# tRNA (cytosine(34)-C(5))-methyltransferase (Nsun2), Rattus norvegicus

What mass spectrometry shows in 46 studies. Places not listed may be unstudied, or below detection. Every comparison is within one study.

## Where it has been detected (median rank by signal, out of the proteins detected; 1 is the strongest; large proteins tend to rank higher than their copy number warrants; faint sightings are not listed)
• heart primordium; no. 470 of 7200 (1 study)
• RCS cells; no. 420 of 3400 (1 study)
• primitive heart tube; no. 730 of 7100 (1 study)
• INS-1 cells; no. 780 of 5000 (1 study)
• astrocytes; no. 840 of 3700 (1 study)
• INS-1E cells; no. 1100 of 6300 (2 studies, 720 to 1500)
• spinal cord; no. 1200 of 6700 (2 studies, 970 to 1500)
• thymus; no. 990 of 3800 (1 study)
• R28 cells; no. 1100 of 4200 (1 study)
• cardiomyocyte-neuron co-culture; no. 890 of 2500 (1 study)
• oligodendrocyte precursor cells; no. 1100 of 3400 (1 study)
• NR8383 cells; no. 1600 of 6000 (1 study)
• cortical neurons; no. 1500 of 4700 (1 study)
• cultured neuronal cells; no. 1700 of 6300 (1 study)
• PC12 cells; no. 1300 of 3700 (2 studies, 960 to 1700)
• prostate; no. 1500 of 3900 (1 study)
• cardiomyocytes; no. 1600 of 4000 (3 studies, 1400 to 2600)
• neurointermediate lobe of pituitary; no. 2200 of 7400 (2 studies, 2200 to 2300)
• cardiac fibroblasts; no. 1500 of 2800 (1 study)
• submandibular gland; no. 2100 of 4700 (1 study)
• liver; no. 2100 of 3800 (6 studies, 1600 to 2800)
• hippocampus; no. 3200 of 8000 (3 studies, 2400 to 5200)
• testis; no. 3000 of 5600 (1 study)
• kidney; no. 3500 of 7300 (3 studies, 3200 to 4300)
• bone marrow mesenchymal stromal cells; no. 3500 of 7300 (1 study)
• trigeminal ganglion; no. 2900 of 4800 (1 study)
• frontal cortex; no. 3600 of 6700 (1 study)
• atrial cardiomyocytes; no. 2900 of 4400 (1 study)
• spermatids; no. 2900 of 4200 (1 study)
• right ventricle; no. 3200 of 5300 (1 study)
• kidney tubules; no. 3500 of 5900 (1 study)
• left ventricle; no. 3500 of 5400 (1 study)
• left atrium; no. 3600 of 5600 (1 study)
• right atrium; no. 3600 of 5700 (1 study)
• heart; no. 3900 of 6500 (2 studies, 3500 to 4300)
• glomerulus; no. 3900 of 6200 (1 study)

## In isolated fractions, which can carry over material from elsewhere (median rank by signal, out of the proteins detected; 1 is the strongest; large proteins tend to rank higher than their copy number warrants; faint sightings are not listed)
• INS-1E cells, cytoplasm; no. 1000 of 6800 (1 study)
• INS-1E cells, nucleus; no. 1300 of 9300 (1 study)
• L6 myoblasts, membranes; no. 1200 of 6200 (1 study)
• INS-1E cells, membranes; no. 1700 of 9300 (1 study)

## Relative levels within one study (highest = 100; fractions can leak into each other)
• fractions of INS-1E cells: cytoplasm 100, nucleus 80, whole 48, membranes 38

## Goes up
• neonatal rat ventricular myocytes in culture | Tbx18 transduction vs GFP transduction | 1.4-fold (n=5)

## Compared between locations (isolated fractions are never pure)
• femoral bone tissue of rats | defect callus with scaffold vs contralateral bone, diabetic rats, 21 days | 1.5-fold lower (n=4)
• Rattus norvegicus INS-1E cells | cytoplasm vs total lysate | 1.6-fold higher (n=3)
• Rattus norvegicus INS-1E cells | membrane fraction vs total lysate | 1.5-fold lower (n=3)
• Rattus norvegicus INS-1E cells | nucleus vs total lysate | 1.6-fold higher (n=3)